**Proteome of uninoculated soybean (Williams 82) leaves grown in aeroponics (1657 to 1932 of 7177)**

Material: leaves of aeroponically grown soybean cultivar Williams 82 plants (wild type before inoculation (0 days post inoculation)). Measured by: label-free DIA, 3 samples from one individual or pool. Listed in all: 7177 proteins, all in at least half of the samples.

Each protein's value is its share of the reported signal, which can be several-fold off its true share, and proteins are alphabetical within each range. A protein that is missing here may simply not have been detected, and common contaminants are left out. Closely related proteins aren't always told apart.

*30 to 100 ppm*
id,description
A0A0R0F3H3,methenyltetrahydrofolate cyclohydrolase
A0A0R0FB78,Enoyl-ACP reductase
A0A0R0G928,ubiquitinyl hydrolase 1
A0A0R0GJ52,PDZ domain-containing protein
A0A0R0H3J8,MAR-binding filament-like protein 1-1
A0A0R0I0I4,GST N-terminal domain-containing protein
A0A0R0IB08,Fibronectin type III-like domain-containing protein
A0A0R0ID86,UDP-arabinopyranose mutase 5
A0A0R0LA06,Enoyl reductase (ER) domain-containing protein
A0A0R0LJG5,leucine--tRNA ligase
A0A0R4J5H1,Succinate-semialdehyde dehydrogenase
A0A0R4J5M7,Uncharacterized protein
ANN11,Annexin 11
B0M1A0,3-hydroxyisobutyryl-CoA hydrolase
C6SVM8,Peptide-methionine (R)-S-oxide reductase
C6SW33,UBC core domain-containing protein
C6SY94,Uncharacterized protein
C6SYE2,DM2 domain-containing protein
C6SZL4,Bifunctional inhibitor/plant lipid transfer protein/seed storage helical domain-containing protein
C6T151,Proton gradient regulation 5
C6T483,Thioesterase domain-containing protein
C6T8L7,"ATP synthase subunit gamma, mitochondrial"
C6THA9,UDP-glucuronate decarboxylase
C6THW8,DUF3700 domain-containing protein
ChlH1,magnesium chelatase
CHR6,NADP-dependent oxidoreductase domain-containing protein
COX2,"Cytochrome c oxidase subunit 2, mitochondrial"
CYP24,Peptidyl-prolyl cis-trans isomerase
CYP73A11,Trans-cinnamate 4-monooxygenase
EDS1-2,Protein EDS1-like
EF1Bgamma1,EF1Bgamma class glutathione S-transferase
fusA2,"Elongation factor G-2, chloroplastic"
GLYI-4,Lactoylglutathione lyase
GLYMA_01G062400,Amine oxidase
GLYMA_01G245700,J domain-containing protein
GLYMA_02G014000,protein disulfide-isomerase
GLYMA_02G028000,Peptidase metallopeptidase domain-containing protein
GLYMA_02G287000,Peroxisomal and mitochondrial division factor 2
GLYMA_03G202900,RRM domain-containing protein
GLYMA_04G093400,GRAM domain-containing protein
GLYMA_05G058100,L-lactate dehydrogenase
GLYMA_05G164100,SH3 domain-containing protein
GLYMA_05G177000,Uncharacterized protein
GLYMA_07G193600,Tyrosinase copper-binding domain-containing protein
GLYMA_07G225500,Uncharacterized protein
GLYMA_08G046600,Prefoldin subunit 6
GLYMA_08G296800,alpha-amylase
GLYMA_09G021000,cysteine desulfurase
GLYMA_09G042000,Acyl-CoA dehydrogenase IBR3
GLYMA_09G154000,Damage-control phosphatase ARMT1-like metal-binding domain-containing protein
GLYMA_09G160400,Alpha-galactosidase
GLYMA_09G198300,HMG box domain-containing protein
GLYMA_10G014900,CTP synthase
GLYMA_10G104100,FAD-binding PCMH-type domain-containing protein
GLYMA_10G293800,formate--tetrahydrofolate ligase
GLYMA_11G002400,Small ribosomal subunit protein uS10
GLYMA_11G122700,Uncharacterized protein
GLYMA_11G190900,Argonaute 5
GLYMA_11G234500,Soluble NSF attachment protein 11
GLYMA_12G048900,Trigger factor ribosome-binding bacterial domain-containing protein
GLYMA_12G109800,O-methyltransferase domain-containing protein
GLYMA_12G148600,PPIase cyclophilin-type domain-containing protein
GLYMA_12G166200,"Stromal 70 kDa heat shock-related protein, chloroplastic"
GLYMA_13G196500,NAD(P)H dehydrogenase (quinone)
GLYMA_13G207800,DUF3700 domain-containing protein
GLYMA_14G215100,H15 domain-containing protein
GLYMA_15G051500,Fibronectin type III-like domain-containing protein
GLYMA_15G061300,inorganic diphosphatase
GLYMA_15G073200,Stress-related protein
GLYMA_15G089300,Uncharacterized protein
GLYMA_15G242900,Chalcone-flavonone isomerase family protein
GLYMA_16G043400,Apyrase
GLYMA_16G095200,BZIP domain-containing protein
GLYMA_16G209800,Alpha-galactosidase
GLYMA_17G061300,glucose-6-phosphate 1-epimerase
GLYMA_17G066400,ADP-ribosylation factor-like protein 1
GLYMA_17G174500,"Zeaxanthin epoxidase, chloroplastic"
GLYMA_17G209900,NADH:flavin oxidoreductase/NADH oxidase N-terminal domain-containing protein
GLYMA_18G024600,Ferritin
GLYMA_18G130500,Dehydrogenase E1 component domain-containing protein
GLYMA_18G270600,Receptor-like kinase
GLYMA_19G049200,40S ribosomal protein S7
GLYMA_19G109000,Ricin B lectin domain-containing protein
GLYMA_19G197500,UBC core domain-containing protein
GLYMA_19G232100,Large ribosomal subunit protein uL15/eL18 domain-containing protein
GLYMA_20G017200,10 kDa chaperonin
GLYMA_20G046800,4-(cytidine 5'-diphospho)-2-C-methyl-D-erythritol kinase
GLYMA_20G099600,methionine--tRNA ligase
GLYMA_20G143400,Alpha/beta hydrolase fold-3 domain-containing protein
GLYMA_20G158700,Legume lectin domain-containing protein
GLYMA_20G211200,Pyruvate kinase
GLYMA_20G213700,N-acetylserotonin methyltransferase
GND,"6-phosphogluconate dehydrogenase, decarboxylating"
GS1alpha,Glutamine synthetase
GSTU13,glutathione transferase
GSTU41,Glutathione S-transferase
I1JCF9,VWFA domain-containing protein
I1JV68,Argininosuccinate lyase
I1K0G0,STI1 domain-containing protein
I1K6J1,Glutamate--cysteine ligase
I1KHT0,RRM domain-containing protein
I1LCN1,K Homology domain-containing protein
I1M5P5,ABC transporter domain-containing protein
I1NET6,Uncharacterized protein
I1NFV5,Uncharacterized protein
IF7GT6,Glycosyltransferase
IFR,Isoflavone reductase
K7M8Y1,Coatomer subunit beta'
K7MEB1,methionine S-methyltransferase
LOC100037452,Pyruvate kinase
LOC100301904,Long-chain-fatty-acid--CoA ligase
LOC100305723,NADH dehydrogenase [ubiquinone] 1 beta subcomplex subunit 9
LOC100305968,Rhodanese domain-containing protein
LOC100306111,NADH-ubiquinone oxidoreductase 21kDa subunit N-terminal domain-containing protein
LOC100306201,Bet v I/Major latex protein domain-containing protein
LOC100306450,NADH dehydrogenase [ubiquinone] 1 beta subcomplex subunit 7
LOC100306491,Photosystem II reaction center Psb28 protein
LOC100306628,"Protein HHL1, chloroplastic"
LOC100306645,4Fe-4S ferredoxin-type domain-containing protein
LOC100306662,Uncharacterized protein
LOC100499670,VAMP-like protein YKT61
LOC100499687,Bifunctional inhibitor/plant lipid transfer protein/seed storage helical domain-containing protein
LOC100499948,Ribosomal protein/NADH dehydrogenase domain-containing protein
LOC100500151,Single-stranded DNA binding protein Ssb-like OB fold domain-containing protein
LOC100500534,B12D protein
LOC100500657,Caffeoyl-CoA O-methyltransferase
LOC100527034,Glutathione peroxidase
LOC100527039,Pre-mRNA-processing factor 19
LOC100776066,Expansin
LOC100776071,WAT1-related protein
LOC100776184,EGF-like domain-containing protein
LOC100776238,Aldose 1-epimerase
LOC100776647,Subtilisin-like protease
LOC100776945,Glycoside hydrolase family 5 domain-containing protein
LOC100777262,Alpha/beta hydrolase fold-3 domain-containing protein
LOC100777389,"NADH dehydrogenase [ubiquinone] flavoprotein 1, mitochondrial"
LOC100778091,RNA helicase
LOC100778321,"phosphoglucomutase (alpha-D-glucose-1,6-bisphosphate-dependent)"
LOC100778677,Uncharacterized protein
LOC100778732,Amidase domain-containing protein
LOC100778995,Glycosyltransferase
LOC100779259,Vesicle-fusing ATPase
LOC100779751,Eukaryotic translation initiation factor 3 subunit C
LOC100779812,NAD(P)-binding domain-containing protein
LOC100779839,Large ribosomal subunit protein uL6 alpha-beta domain-containing protein
LOC100779987,L-threonate dehydrogenase
LOC100780375,Uncharacterized protein
LOC100780392,E1 ubiquitin-activating enzyme
LOC100780764,NAD-dependent epimerase/dehydratase domain-containing protein
LOC100780976,Transmembrane 9 superfamily member
LOC100781275,MI domain-containing protein
LOC100781931,Uncharacterized protein
LOC100782820,Malate synthase
LOC100783242,Carboxypeptidase
LOC100783742,RRM domain-containing protein
LOC100784059,UBX domain-containing protein
LOC100784318,Legumain prodomain domain-containing protein
LOC100784395,Uncharacterized protein
LOC100784480,Peptidase S9 prolyl oligopeptidase catalytic domain-containing protein
LOC100784721,Nop domain-containing protein
LOC100784731,diaminopimelate epimerase
LOC100784894,eIF-2B GDP-GTP exchange factor subunit epsilon
LOC100785130,Importin N-terminal domain-containing protein
LOC100785424,Gfo/Idh/MocA-like oxidoreductase N-terminal domain-containing protein
LOC100786898,Heat shock 70 kDa protein 17
LOC100787671,FAD-binding domain-containing protein
LOC100787779,Transcription initiation factor TFIID subunit 12 domain-containing protein
LOC100787885,EF-hand domain-containing protein
LOC100789064,Alpha-amylase/subtilisin inhibitor
LOC100789362,Coatomer subunit gamma
LOC100789764,Phospho-2-dehydro-3-deoxyheptonate aldolase
LOC100789838,W2 domain-containing protein
LOC100789895,GST N-terminal domain-containing protein
LOC100789968,Methionine aminopeptidase
LOC100790275,AB hydrolase-1 domain-containing protein
LOC100790425,26S proteasome non-ATPase regulatory subunit 1 homolog
LOC100790536,Long-chain-fatty-acid--CoA ligase
LOC100790623,NADP-dependent oxidoreductase domain-containing protein
LOC100791278,NAD(P)-binding domain-containing protein
LOC100791692,Plasma membrane ATPase
LOC100791934,Calcium-transporting ATPase
LOC100792317,60S ribosomal protein L12
LOC100792444,Maf-like protein
LOC100792812,Tryptophan synthase
LOC100793620,fructose-bisphosphatase
LOC100793757,Glucose-1-phosphate adenylyltransferase
LOC100794807,Subtilisin-like protease
LOC100795276,Lipoxygenase
LOC100795532,FGGY carbohydrate kinase domain-containing protein
LOC100796372,Co-chaperone protein p23
LOC100796543,RRM domain-containing protein
LOC100796791,"Heat shock 70 kDa protein, mitochondrial"
LOC100796954,Carboxymethylenebutenolidase homolog
LOC100797187,Cytosol aminopeptidase domain-containing protein
LOC100797326,TauD/TfdA-like domain-containing protein
LOC100797872,starch synthase
LOC100798346,dynamin GTPase
LOC100798757,Peptide-methionine (R)-S-oxide reductase
LOC100799653,NAD(P)-binding domain-containing protein
LOC100800029,Plastid lipid-associated protein/fibrillin conserved domain-containing protein
LOC100800706,Metal-dependent protein hydrolase
LOC100800844,Malic enzyme
LOC100800863,Pyrophosphate--fructose 6-phosphate 1-phosphotransferase subunit alpha
LOC100800889,Uncharacterized protein
LOC100801721,SET domain-containing protein
LOC100801918,Alcohol dehydrogenase
LOC100802286,"Protein TIC 22, chloroplastic"
LOC100802766,Ribonuclease
LOC100803157,PX domain-containing protein
LOC100803388,Vacuolar protein sorting-associated protein 25
LOC100803954,DUF1995 domain-containing protein
LOC100804210,Protein kinase domain-containing protein
LOC100805093,Pathogen-related protein
LOC100805184,Uncharacterized protein
LOC100805227,Carboxypeptidase
LOC100805567,UBC core domain-containing protein
LOC100805602,Ubiquitin carboxyl-terminal hydrolase
LOC100805725,Alpha-N-acetylglucosaminidase
LOC100806561,Shikimate O-hydroxycinnamoyltransferase
LOC100806865,ABC transporter domain-containing protein
LOC100807172,DNA gyrase subunit B
LOC100807224,Glycosyltransferase
LOC100807480,Uncharacterized protein
LOC100807617,Enoyl reductase (ER) domain-containing protein
LOC100807674,Amidase domain-containing protein
LOC100807826,PHD finger protein ALFIN-LIKE
LOC100807830,RNA helicase
LOC100808944,4-coumarate--CoA ligase
LOC100809535,Aminoacyl-transfer RNA synthetases class-II family profile domain-containing protein
LOC100810397,"phosphoglucomutase (alpha-D-glucose-1,6-bisphosphate-dependent)"
LOC100810475,Enoyl-[acyl-carrier-protein] reductase (NADH)
LOC100810595,Calnexin
LOC100810598,"PGR5-like protein 1A, chloroplastic"
LOC100810915,DUF1682 family protein
LOC100810990,Complex III subunit II
LOC100811690,AB hydrolase-1 domain-containing protein
LOC100812074,NAD(P)-binding domain-containing protein
LOC100812488,PsbP C-terminal domain-containing protein
LOC100812952,Serine hydroxymethyltransferase
LOC100813342,Ribosomal protein L30 ferredoxin-like fold domain-containing protein
LOC100813467,NAD-dependent epimerase/dehydratase domain-containing protein
LOC100813859,Nodulin-related protein 1
LOC100813963,V-type proton ATPase subunit C
LOC100814162,Ubiquitin receptor RAD23
LOC100814236,Phosphoribosyltransferase domain-containing protein
LOC100814676,Peptidase M20 dimerisation domain-containing protein
LOC100814766,FAS1 domain-containing protein
LOC100814891,Clp R domain-containing protein
LOC100815229,Tryptophan synthase beta chain-like PALP domain-containing protein
LOC100815245,protein-serine/threonine phosphatase
LOC100815475,NAD(P)-binding domain-containing protein
LOC100815508,proline--tRNA ligase
LOC100816176,RNA helicase
LOC100816539,Ig-like domain-containing protein
LOC100816644,CMP/dCMP-type deaminase domain-containing protein
LOC100816684,"Histidinol dehydrogenase, chloroplastic"
LOC100817168,Glucosidase II subunit alpha
LOC100817394,Eukaryotic translation initiation factor 3 subunit B
LOC100817415,"3'(2'),5'-bisphosphate nucleotidase"
LOC100817565,non-specific serine/threonine protein kinase
LOC100818300,RRM domain-containing protein
LOC100818379,"Succinate dehydrogenase [ubiquinone] flavoprotein subunit, mitochondrial"
LOC100818408,ADP/ATP translocase
LOC100818714,ABC-type xenobiotic transporter
LOC100819272,t-SNARE coiled-coil homology domain-containing protein
LOC100819739,CCT-theta
LOC100819842,Protein RCC2 homolog
LOC102659434,Fe2OG dioxygenase domain-containing protein
LOC548079,Proliferating cell nuclear antigen
LOC732611,Sugar phosphate transporter domain-containing protein
rpl14,Large ribosomal subunit protein uL14c
rpl20,Large ribosomal subunit protein bL20c
rps16,Small ribosomal subunit protein bS16c
SEOs,Sieve element occlusion s
TIL',Temperature-induced lipocalin
WBb98N11.7,WBb98N11.7 protein